At1g64850 – At1g64850/F13O11_15 in Arabidopsis thaliana

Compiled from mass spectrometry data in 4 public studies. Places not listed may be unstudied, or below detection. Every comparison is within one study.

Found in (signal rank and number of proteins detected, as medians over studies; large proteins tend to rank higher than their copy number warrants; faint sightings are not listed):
* whole plant	no. 2200 of 7500 (2 studies, 2000 to 2500)
* seed	no. 5300 of 7800 (1 study)

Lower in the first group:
* Arabidopsis thaliana plants | carbon starvation vs control with carbon, in atg5 knockout | 4.2-fold (n=4)
* Arabidopsis thaliana plants | carbon starvation vs control with carbon, in atg7 knockout | 9.8-fold (n=4)